**Chlorocebus sabaeus Ankyrin repeat domain 52 (ANKRD52)**

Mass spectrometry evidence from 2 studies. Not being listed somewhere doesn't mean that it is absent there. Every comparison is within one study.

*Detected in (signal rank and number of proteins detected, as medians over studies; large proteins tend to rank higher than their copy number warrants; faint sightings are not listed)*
COS-7 cells	#4200 of 7900 (1 study)
Vero E6 cells (Chlorocebus sabaeus with Severe acute respiratory syndrome coronavirus 2)	#3800 of 6100 (1 study)
Vero E6 cells	#3900 of 6100 (1 study)